**BC035947 BC035947 protein in Mus musculus [B2RQY6]**

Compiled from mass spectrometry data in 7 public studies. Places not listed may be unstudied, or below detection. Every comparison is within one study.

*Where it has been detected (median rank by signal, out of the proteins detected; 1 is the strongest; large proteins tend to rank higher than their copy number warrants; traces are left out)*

immortalized bone marrow-derived macrophages: rank 2100 of 3000 (1 study)
N9 microglia: rank 3100 of 6300 (1 study)
NSC-34 cells: rank 3600 of 6300 (1 study)
testis: rank 3700 of 5900 (1 study)
embryonic fibroblasts: rank 4300 of 6400 (1 study)
ML-1 cells: rank 4700 of 7100 (1 study)
lung fibroblasts: rank 4900 of 7100 (1 study)

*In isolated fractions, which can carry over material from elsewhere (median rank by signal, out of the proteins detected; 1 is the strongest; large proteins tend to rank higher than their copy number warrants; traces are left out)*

cultured cancer cell lines, extracellular vesicles: rank 120 of 1400 (1 study)